GDP-fucose protein O-fucosyltransferase 1 (pfut-1) in Caenorhabditis elegans [Q18014]

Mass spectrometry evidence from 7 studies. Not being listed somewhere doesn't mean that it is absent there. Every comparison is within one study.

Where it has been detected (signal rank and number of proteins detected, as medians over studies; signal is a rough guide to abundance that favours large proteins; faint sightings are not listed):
- young adult	no. 3200 of 4900 (1 study)
- whole organism	no. 3500 of 5300 (1 study)
- whole body	no. 3500 of 5300 (4 studies, 2600 to 3800)
- L4 larva	no. 3800 of 6000 (1 study)
- whole animal	no. 4000 of 6000 (1 study)